**Pseudomonas aeruginosa PA14_62650, DUF748 domain-containing protein**

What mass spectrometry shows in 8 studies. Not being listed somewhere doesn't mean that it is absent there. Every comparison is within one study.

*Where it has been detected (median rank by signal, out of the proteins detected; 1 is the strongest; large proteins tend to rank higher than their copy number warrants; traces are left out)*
- cultured cells | no. 620 of 2600 (6 studies, 260 to 1100)
- pellicle biofilm | no. 1000 of 1800 (1 study)

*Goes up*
- Pseudomonas aeruginosa PA14 liquid cultures | 10 h vs 1 h of growth | 1.6× (n=4)

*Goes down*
- Pseudomonas aeruginosa UCBPP-PA14 cells in MOPS minimal medium | nutrient-replete growth vs 48 h nitrogen starvation | 3× (n=4)